**timm29 (Mitochondrial import inner membrane translocase subunit Tim29), Danio rerio [Q5PNM7]**

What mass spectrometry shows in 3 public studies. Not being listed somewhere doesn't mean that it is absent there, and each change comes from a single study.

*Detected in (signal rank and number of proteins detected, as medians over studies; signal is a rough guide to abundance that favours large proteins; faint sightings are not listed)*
  embryo | rank 2100 of 3800 (1 study)
  liver | rank 2600 of 5200 (1 study)
  PAC2 cells | rank 4400 of 6400 (1 study)